Title: pde6c Phosphodiesterase in Danio rerio

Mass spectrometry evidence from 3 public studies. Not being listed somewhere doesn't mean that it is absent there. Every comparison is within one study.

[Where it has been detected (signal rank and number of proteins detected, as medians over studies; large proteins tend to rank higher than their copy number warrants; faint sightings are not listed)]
eye: no. 260 of 1700 (2 studies, 130 to 380)
larva: no. 580 of 6000 (1 study)

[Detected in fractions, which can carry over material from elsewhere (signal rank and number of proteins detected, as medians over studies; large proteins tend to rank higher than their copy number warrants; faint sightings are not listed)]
retina photoreceptors, outer segments: no. 2 of 1000 (1 study)

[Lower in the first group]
bbs1 knockout vs wild type [whole eyes of adult zebrafish]: 4.9× (n=4)